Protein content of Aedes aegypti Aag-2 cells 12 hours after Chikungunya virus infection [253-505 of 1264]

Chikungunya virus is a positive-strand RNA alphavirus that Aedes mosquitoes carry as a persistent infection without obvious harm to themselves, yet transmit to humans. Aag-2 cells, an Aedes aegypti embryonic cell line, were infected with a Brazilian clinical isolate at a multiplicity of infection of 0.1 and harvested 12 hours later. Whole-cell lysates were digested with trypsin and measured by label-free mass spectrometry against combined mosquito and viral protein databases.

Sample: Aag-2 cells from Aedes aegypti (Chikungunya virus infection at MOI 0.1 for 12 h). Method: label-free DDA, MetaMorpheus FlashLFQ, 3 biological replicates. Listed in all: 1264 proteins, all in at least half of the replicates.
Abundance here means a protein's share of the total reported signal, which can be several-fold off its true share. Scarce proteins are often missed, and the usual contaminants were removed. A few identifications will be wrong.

5578900 (3-hydroxyisobutyrate dehydrogenase): 950 ppm; AaeL_AAEL010467 (AAEL010467-PA): 940 ppm; 5575223 (Succinate dehydrogenase [ubiquinone] flavoprotein subunit, mitochondrial): 940 ppm; 5569078 (Threonyl-tRNA synthetase): 940 ppm; 5579810 (RRM domain-containing protein): 930 ppm; 5568202 (Acetyl-coa acetyltransferase, mitochondrial (acetoacetyl-coa thiolase)): 930 ppm; 5576765 (CCT-theta): 930 ppm; 5575925 (RNA recognition motif protein split ends): 930 ppm; 5576570 (Arginine/serine-rich splicing factor): 920 ppm; 5579901 (10 kDa heat shock protein, mitochondrial): 920 ppm; 5574193 (1-Cys peroxiredoxin): 920 ppm; 5564860 (RNA helicase): 910 ppm; 5575828 (26S protease regulatory subunit): 910 ppm; 5574713 (Choline/carnitine acyltransferase domain-containing protein): 910 ppm; 5568150 (Asparagine--tRNA ligase): 900 ppm; 5572994 (Selenium-binding protein): 900 ppm; AaeL_AAEL014899 ((3R)-3-hydroxyacyl-CoA dehydrogenase): 900 ppm; 5569067 (Alanine--tRNA ligase): 900 ppm; 5577893 (Catalase): 890 ppm; 5579924 (ribonuclease III): 890 ppm; 5564469 (Medium-chain specific acyl-CoA dehydrogenase, mitochondrial): 890 ppm; 5566309 (Pyruvate dehydrogenase E1 component subunit alpha): 880 ppm; 5572843 (Uncharacterized protein): 880 ppm.
5571789 (RAB family GTPase): 880 ppm; 5566973 (Diadenosine tetraphosphate synthetase): 880 ppm; 5570018 (Arginyl-tRNA synthetase): 880 ppm; 5573974 (60S acidic ribosomal protein P0): 860 ppm; 23687788 (Tr-type G domain-containing protein): 860 ppm; 5579044 (Uncharacterized protein): 860 ppm; 5569014 (Dynamin GTPase): 860 ppm; A0A0N8ERZ1 (Putative talin): 850 ppm; 5579111 (Eukaryotic translation initiation factor 5A): 850 ppm; A0A0P6IXZ8 (Putative ankyrin repeat protein): 840 ppm; 5568714 (K Homology domain-containing protein): 840 ppm; 5576478 (26S proteasome non-ATPase regulatory subunit 1): 830 ppm; 5568355 (Glutathione S-transferase (GSTD1)): 830 ppm; VhaA (V-type proton ATPase catalytic subunit A): 830 ppm; 5567857 (26S proteasome non-ATPase regulatory subunit 2): 830 ppm; 5573413 (40S ribosomal protein S10): 820 ppm; CYP6Z9 (AAEL009129-PA): 820 ppm; 5576840 (5-aminoimidazole-4-carboxamide ribonucleotide formyltransferase): 820 ppm; 5573651 (Ribonucleoside-diphosphate reductase): 810 ppm; 5567581 (Proteasome subunit beta): 810 ppm; AaeL_AAEL010037 (phosphoglucomutase (alpha-D-glucose-1,6-bisphosphate-dependent)): 810 ppm; 5564296 (Glyoxalase I): 810 ppm; 5571783 (CCT-alpha): 810 ppm.
5575654 (Fumarylacetoacetase): 810 ppm; 5571317 (Uncharacterized protein): 800 ppm; 5575377 (Actin-interacting protein 1): 800 ppm; 5577071 (Clathrin coat associated protein ap-50): 800 ppm; 5572552 (26S protease (S4) regulatory subunit, putative): 800 ppm; 5564518 (Microtubule-associated protein Jupiter): 800 ppm; 23687502 (Uncharacterized protein): 790 ppm; 1.106806e+08 (ATP synthase subunit b): 780 ppm; 5580194 (Fimbrin/plastin): 780 ppm; 5575790 (Sodium/potassium-transporting ATPase subunit alpha): 780 ppm; 5575843 (26S proteasome regulatory subunit S3): 770 ppm; 5565353 (Methionine aminopeptidase 2): 770 ppm; 5574977 (ATP synthase delta chain, mitochondrial): 770 ppm; 5567091 (Charged multivesicular body protein 5): 770 ppm; 5576266 (26S proteasome subunit S9): 760 ppm; AAEL009617 (Eukaryotic translation initiation factor 3 subunit L): 760 ppm; 5577687 (Signal sequence receptor subunit delta): 760 ppm; 5569680 (Uncharacterized protein): 750 ppm; 5563904 (Probable enoyl-CoA hydratase, mitochondrial): 750 ppm; 5577035 (26S proteasome regulatory subunit 7): 750 ppm; 5577489 (Tubulin alpha chain): 750 ppm; 110678204 (H15 domain-containing protein): 750 ppm; 5568303 (DUF4780 domain-containing protein): 740 ppm.
5573473 (Uncharacterized protein): 740 ppm; 5572923 (Enoyl-CoA hydratase): 740 ppm; AaeL_AAEL017378 (Elongation factor Tu): 740 ppm; 5569670 (40S ribosomal protein S29): 740 ppm; 5573704 (Importin beta-4): 740 ppm; 5575105 (40S ribosomal protein S15): 730 ppm; 5573705 (Ribonucleoside-diphosphate reductase small chain): 730 ppm; 1.106748e+08 (5-hydroxyisourate hydrolase): 730 ppm; 5564545 (Proteasome subunit alpha type): 730 ppm; AaeL_AAEL000321 (Acetyl-coenzyme A synthetase): 730 ppm; CRALBP2 (CRALBP isoform 2): 730 ppm; 5569637 (Uncharacterized protein): 720 ppm; 5574930 (Phosphoacetylglucosamine mutase): 720 ppm; 5575395 (Prohibitin, putative): 720 ppm; 5577094 (Rho guanine dissociation factor): 710 ppm; AAEL000109 (Enolase-phosphatase E1): 710 ppm; 1.106789e+08 (26S proteasome non-ATPase regulatory subunit 6): 710 ppm; 5574667 (Annexin): 710 ppm; 5564179 (Phosphatidylinositol transfer protein/retinal degeneration b protein): 700 ppm; 5576571 (Deoxyuridine 5'-triphosphate nucleotidohydrolase): 700 ppm; AaeL_AAEL014959 (AAEL014959-PA): 700 ppm; 5564492 (Dihydrolipoyllysine-residue acetyltransferase): 700 ppm; 5579168 (Proteasome subunit alpha type): 700 ppm.
5564124 (NADP-dependent oxidoreductase domain-containing protein): 700 ppm; 5575162 (PKS_ER domain-containing protein): 700 ppm; 5577499 (Inorganic diphosphatase): 700 ppm; 5570230 (Ketoreductase domain-containing protein): 690 ppm; 5565854 (Seryl-tRNA synthetase): 690 ppm; 23687815 (Mitochondrial 2-oxoglutarate/malate carrier protein): 690 ppm; 5567930 (Mitochondrial solute carrier): 690 ppm; rept (RuvB-like helicase 2): 690 ppm; 5570994 (Very-long-chain enoyl-CoA reductase): 690 ppm; AAEL013828 (Methylthioribose-1-phosphate isomerase): 690 ppm; 5566901 (Fumarylacetoacetase-like C-terminal domain-containing protein): 680 ppm; 5576653 (40S ribosomal protein S23): 680 ppm; 5566799 (Adenosine diphosphatase): 670 ppm; 5565777 (TATA-binding protein interacting (TIP20) domain-containing protein): 670 ppm; 5564922 (Putative prohibitins and stomatins of the pid superfamily protein): 670 ppm; 5572448 (Hsp70 binding protein): 670 ppm; 5571932 (Phosphotransferase): 660 ppm; 5576894 (Saposin): 660 ppm; 5572867 (Proteasome subunit alpha type): 660 ppm; 5571204 (Fibronectin type-III domain-containing protein): 660 ppm; AaeL_AAEL010901 (AAEL010901-PA): 660 ppm; 5577214 (Coatomer subunit alpha): 660 ppm; 5570999 (Exportin-2): 660 ppm.
5577280 (6-phosphofructo-2-kinase): 650 ppm; 5565701 (Cytochrome c oxidase polypeptide Va): 650 ppm; coq3 (Ubiquinone biosynthesis O-methyltransferase, mitochondrial): 650 ppm; 5576362 (Heterogeneous nuclear ribonucleoprotein r): 650 ppm; 5571763 (GTP-binding nuclear protein): 650 ppm; 5577490 (Uncharacterized protein): 650 ppm; 5578532 (Electron transfer flavoprotein subunit alpha): 650 ppm; 5576082 (Peptidase M24 domain-containing protein): 640 ppm; AaeL_AAEL005845 (Spectrin beta chain): 640 ppm; 5572735 (small monomeric GTPase): 640 ppm; 2.368786e+07 (Nop domain-containing protein): 640 ppm; 5574197 (acetyl-CoA C-acyltransferase): 630 ppm; 5578293 (Clathrin heavy chain): 630 ppm; VATB (Vacuolar proton pump subunit B): 630 ppm; 5564606 (Sidoreflexin): 630 ppm; 5579466 (non-specific serine/threonine protein kinase): 630 ppm; 5568862 (Ubiquilin-like protein): 620 ppm; AAEL006169 (Lysosomal aspartic protease): 620 ppm; 5572671 (Glutamine amidotransferase): 620 ppm; 5569219 (Protein transport protein SEC23): 620 ppm; 5575986 (Dihydrolipoyllysine-residue succinyltransferase component of 2-oxoglutarate dehydrogenase complex, mitochondrial): 620 ppm; 5571825 (Uncharacterized protein): 620 ppm; 5564146 (26S proteasome regulatory complex subunit RPN5/PSMD12): 620 ppm.
5570509 (Protein disulfide-isomerase): 620 ppm; 5564231 (Microtubule binding protein, putative): 620 ppm; 5574929 (Eukaryotic translation initiation factor): 610 ppm; 5577486 (Coatomer subunit delta): 610 ppm; 5574980 (26S protease regulatory subunit 6a): 600 ppm; 5569076 (RNA helicase): 600 ppm; 5577671 (Thymidylate synthase): 590 ppm; 5567111 (Uncharacterized protein): 590 ppm; 5567071 (Glutamyl-tRNA synthetase): 590 ppm; 5564513 (WD_REPEATS_REGION domain-containing protein): 590 ppm; 5569521 (Uncharacterized protein): 590 ppm; 5570090 (RNA-binding protein): 590 ppm; 5572730 (MICOS complex subunit MIC60): 580 ppm; 5568113 (Uncharacterized protein): 580 ppm; 23687841 (Nucleolar protein 56): 580 ppm; 5576914 (Uncharacterized protein): 580 ppm; 5571500 (Proteasome activator subunit REG): 580 ppm; 5573744 (Superoxide dismutase): 580 ppm; 5564593 (Valine--tRNA ligase): 580 ppm; 5573968 (ATP synthase subunit O, mitochondrial): 580 ppm; 5577711 (Uncharacterized protein): 580 ppm; 5564865 (Uncharacterized protein): 580 ppm; AaeL_AAEL001013 (AAEL001013-PA): 570 ppm.
AaeL_AAEL011587 (60S ribosomal protein L27): 570 ppm; 5573466 (Ribulose-phosphate 3-epimerase): 570 ppm; eIF3-S6 (Eukaryotic translation initiation factor 3 subunit E): 570 ppm; AAEL012172 (S-methyl-5'-thioadenosine phosphorylase): 570 ppm; 5569515 (Ubiquitin thioesterase): 570 ppm; 5570396 (Uncharacterized protein): 570 ppm; 5569591 (NSFL1 cofactor p47): 570 ppm; 5567836 (Dab2-interacting protein): 570 ppm; 5570462 (Actin-binding LIM protein 3): 570 ppm; mAAT (Aspartate aminotransferase): 570 ppm; AAEL003161 (Adenylosuccinate synthetase): 570 ppm; AAEL006115 (Eukaryotic translation initiation factor 3 subunit K): 570 ppm; 5577061 (E2 ubiquitin-conjugating enzyme): 560 ppm; 5569117 (Dihydrofolate reductase): 560 ppm; 5569085 (Uncharacterized protein): 560 ppm; 5567423 (Phosphoglycerate mutase): 560 ppm; AaeL_AAEL009651 (AAEL009651-PA): 560 ppm; 5576001 (RRM domain-containing protein): 560 ppm; 5574515 (Phosphate carrier protein, mitochondrial): 560 ppm; 1.106756e+08 (Uncharacterized protein): 560 ppm; 5564314 (Uncharacterized protein): 560 ppm; 5568141 (Calcium-transporting ATPase): 560 ppm; AaeL_AAEL011478 (Dynein light chain): 560 ppm.
AaeL_AAEL014639 (AAEL014639-PA): 560 ppm; 5566808 (Sorting nexin): 550 ppm; 5568652 (Uncharacterized protein): 550 ppm; 5579176 (Nucleoprotein TPR): 550 ppm; 5571586 (Fasciclin ii (fas ii)): 550 ppm; 5568261 (Uroporphyrinogen decarboxylase): 550 ppm; 5574912 (Aspartate--tRNA ligase, cytoplasmic): 550 ppm; 5566468 (Annexin): 550 ppm; 5577642 (Guanine deaminase): 540 ppm; 5578121 (Proteasome subunit beta): 540 ppm; 5576078 (Actin-related protein 3): 540 ppm; 5564039 (Uncharacterized protein): 540 ppm; 5577322 (Uncharacterized protein): 540 ppm; 5563882 (6-phosphogluconolactonase): 540 ppm; 5571226 (Myosin regulatory light chain 2 smooth muscle): 540 ppm; AaeL_AAEL010361 (Protein RER1): 540 ppm; 5571541 (Uncharacterized protein): 540 ppm; 5567421 (Uncharacterized protein): 530 ppm; 5580157 (Glutaminyl-tRNA synthetase): 530 ppm; 5570455 (Adenosylhomocysteinase): 530 ppm; 5566214 (C2H2-type domain-containing protein): 530 ppm; 110674007 (Uncharacterized protein): 530 ppm; 5567464 (Calcium channel flower): 530 ppm.
5566442 (Formylglycinamide ribonucleotide amidotransferase): 530 ppm; 5577369 (Isocitrate dehydrogenase): 520 ppm; 5563659 (Mannosyltransferase): 520 ppm; 5571419 (Dynamin-1-like protein): 520 ppm; 5577509 (Uncharacterized protein): 520 ppm; 5563713 (Uncharacterized protein): 520 ppm; AaeL_AAEL011535 (Pre-mRNA-processing factor 19): 520 ppm; 5568016 (Splicing factor, arginine/serine-rich 1): 520 ppm; 5570205 (Fumarate hydratase): 520 ppm; 5573821 (Cysteine desulfurase, mitochondrial): 520 ppm; 5563654 (SUMO-activating enzyme subunit 1): 520 ppm; 5565148 (Sorting nexin): 520 ppm; 5573313 (Uncharacterized protein): 520 ppm; 5572167 (Calponin-homology (CH) domain-containing protein): 510 ppm; 5570960 (Barrier-to-autointegration factor-like protein): 510 ppm; 5576101 (Uncharacterized protein): 510 ppm; AAEL007945 (Eukaryotic translation initiation factor 3 subunit H): 500 ppm; 5571172 (Presequence protease, mitochondrial): 500 ppm; 5572265 (RNA helicase): 500 ppm; 5573231 (Caprin-1 dimerization domain-containing protein): 500 ppm; 5564636 (Eukaryotic translation initiation factor 4C): 500 ppm; 5578686 (Small glutamine-rich tetratricopeptide repeat (TPR)-containing protein): 490 ppm; 5569745 (Peptidylprolyl isomerase): 490 ppm.
5580285 (Uncharacterized protein): 490 ppm; 110681498 (Eukaryotic translation initiation factor 3 subunit D): 490 ppm; 5576472 (Thioredoxin reductase): 490 ppm; 5578125 (Sorting nexin): 490 ppm; 5570801 (RCC1-like domain-containing protein): 490 ppm; 5563960 (Splicing factor, putative): 490 ppm; 5564399 (Myosin VI): 490 ppm; 5571045 (Uncharacterized protein): 490 ppm; 5569514 (T-complex protein 1 subunit delta): 490 ppm; 5575512 (Uncharacterized protein): 490 ppm; 5569643 (Protein BUD31 homolog): 490 ppm; 5573963 (Histone-lysine n-methyltransferase): 490 ppm; AaeL_AAEL012394 (Glucosidase 2 subunit beta): 490 ppm; 5571557 (Prolyl endopeptidase): 480 ppm; 5578622 (AIR carboxylase): 480 ppm; 5574348 (AAEL002350-PA): 480 ppm; 5565783 (Peroxin-19): 480 ppm; 5567109 (Programmed cell death protein 4): 480 ppm; 5569945 (Bleomycin hydrolase): 480 ppm; 5568734 (BCL2-associated athanogene 6): 480 ppm; 5566028 (Uncharacterized protein): 480 ppm; 5571265 (Peptidase M20 dimerisation domain-containing protein): 480 ppm; 5571006 (RNA helicase): 470 ppm.